## TG 22:4_42:9

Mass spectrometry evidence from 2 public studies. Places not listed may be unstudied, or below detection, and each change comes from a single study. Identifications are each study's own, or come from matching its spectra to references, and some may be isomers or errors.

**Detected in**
- liver tumor (Mus musculus)  1 study

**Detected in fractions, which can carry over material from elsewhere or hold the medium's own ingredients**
- SH-SY5Y cells, endolysosomes (Homo sapiens)  1 study

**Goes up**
- tumor vs adjacent liver, high fat diet with diethylnitrosamine, in hepatocellular carcinoma tumor tissue of adult male C57BL/6N mice vs liver of adult male C57BL/6N mice: 8.3x (n=4)